# vps-45 (Related to yeast Vacuolar Protein Sorting factor), Caenorhabditis elegans

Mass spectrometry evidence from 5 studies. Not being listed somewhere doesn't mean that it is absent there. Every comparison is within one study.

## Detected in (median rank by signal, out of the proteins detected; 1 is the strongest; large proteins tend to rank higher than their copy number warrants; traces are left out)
* whole animal: rank 2600 of 6000 (1 study)
* whole body: rank 2800 of 5000 (2 studies, 2300 to 3300)
* whole organism: rank 3100 of 5300 (1 study)

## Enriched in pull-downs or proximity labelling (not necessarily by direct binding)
* antiserum co-immunoprecipitations from lysate of mixed-stage Caenorhabditis elegans worms; Hsp16.2 pull-down vs pre-immune serum control, at 20 °C: 2.4-fold (n=3)
* antiserum co-immunoprecipitations from lysate of mixed-stage Caenorhabditis elegans worms; Hsp16.2 pull-down vs pre-immune serum control, at 37 °C: 3.2-fold (n=3)